SP_2156 (SPFH_domain/Band_7_family), Streptococcus pneumoniae [sp_2156]

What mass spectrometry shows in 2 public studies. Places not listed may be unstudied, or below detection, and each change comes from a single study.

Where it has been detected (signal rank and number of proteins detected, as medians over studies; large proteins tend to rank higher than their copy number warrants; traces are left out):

• cultured cells | #90 of 1100 (2 studies, 37 to 140)

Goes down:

• in vivo-mimicking metal medium (IVM-CDM) vs standard CDM [Streptococcus pneumoniae strain BHN100 cultured to exponential phase]: 1.7-fold (n=3)
• in vivo-mimicking metal medium (IVM-CDM) vs standard CDM [Streptococcus pneumoniae strain BHN418 cultured to exponential phase]: 1.9-fold (n=3)